Agrn (Agrin), Rattus norvegicus

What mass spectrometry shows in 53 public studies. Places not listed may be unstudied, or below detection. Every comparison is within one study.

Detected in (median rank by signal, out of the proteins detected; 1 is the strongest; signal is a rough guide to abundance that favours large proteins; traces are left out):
neurointermediate lobe of pituitary	no. 460 of 7400 (2 studies, 430 to 490)
glomerulus	no. 580 of 6200 (1 study)
cerebrospinal fluid	no. 240 of 990 (1 study)
muscle	no. 440 of 1400 (1 study)
primitive heart tube	no. 1400 of 7100 (1 study)
left atrium	no. 1200 of 5600 (1 study)
heart primordium	no. 1400 of 7200 (1 study)
lateral septum	no. 1000 of 3800 (1 study)
right atrium	no. 1300 of 5700 (1 study)
right ventricle	no. 1300 of 5300 (1 study)
lung	no. 1300 of 5100 (3 studies, 710 to 2000)
heart	no. 1300 of 4200 (9 studies, middle half 990 to 1900)
submandibular gland	no. 1400 of 4700 (1 study)
kidney	no. 1600 of 5100 (5 studies, 1000 to 2600)
left ventricle	no. 1700 of 5400 (1 study)
cochlea	no. 1100 of 2000 (1 study)
hippocampus	no. 1700 of 5000 (6 studies, 1500 to 3000)
cerebellar white matter	no. 1700 of 4900 (1 study)
prostate	no. 1600 of 3900 (1 study)
medial amygdala	no. 1800 of 4500 (1 study)
heart left ventricle	no. 1600 of 3400 (3 studies, 1400 to 1900)
cerebellum molecular layer	no. 2000 of 5100 (1 study)
spinal cord	no. 2300 of 6200 (3 studies, 2100 to 4500)
heart ventricle	no. 1400 of 2100 (1 study)
frontal cortex	no. 2300 of 5800 (2 studies, 1400 to 3200)
brain	no. 1800 of 3300 (5 studies, 1500 to 2300)
bone marrow mesenchymal stromal cells	no. 2800 of 7300 (1 study)
nucleus accumbens	no. 2500 of 5900 (2 studies, 1900 to 3200)
medial prefrontal cortex	no. 2200 of 4500 (1 study)
trigeminal ganglion	no. 2300 of 4800 (1 study)
cerebral cortex	no. 2300 of 3900 (1 study)
skeletal muscle	no. 2200 of 3400 (1 study)
testis	no. 3100 of 5600 (1 study)
kidney tubules	no. 4100 of 5900 (1 study)

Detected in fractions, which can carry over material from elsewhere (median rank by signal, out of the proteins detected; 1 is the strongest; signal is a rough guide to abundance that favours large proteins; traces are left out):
cortical neurons, cell surface	no. 120 of 830 (1 study)
PC12 cells, culture medium	no. 200 of 1200 (1 study)
cultured neuronal cells, culture medium	no. 360 of 2900 (1 study)
NCI-H358 cells in decellularized lung scaffold, extracellular matrix extract (Homo sapiens with Rattus norvegicus)	no. 440 of 3000 (1 study)

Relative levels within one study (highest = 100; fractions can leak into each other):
lung 100, kidney 78, skeletal muscle 19, testis 14

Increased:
Tbx18 transduction vs GFP transduction — neonatal rat ventricular myocytes in culture — 2-fold (n=5)
VAMP7 knockout vs wild type — secreted proteins in the culture medium of rat PC12 cells — 3.3-fold (n=3)
3D spheroid culture vs 2D monolayer culture — primary cells from DMBA-induced mammary tumours of female Wistar rats, expanded in culture — quantified only in 3D spheroid (n=5)

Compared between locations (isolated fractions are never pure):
tubules vs glomeruli, after ex vivo perifusion — Rattus norvegicus — 91-fold lower (n=3)
left atrium vs left ventricle — heart tissue of rats — 1.5-fold higher (n=3)
skeletal muscle vs liver, both fresh frozen — Rattus norvegicus — quantified only in muscle frozen (n=4)
leg muscle vs kidney — Rattus norvegicus — 3.5-fold lower (n=4)
testis vs kidney — Rattus norvegicus — 5.5-fold lower (n=4)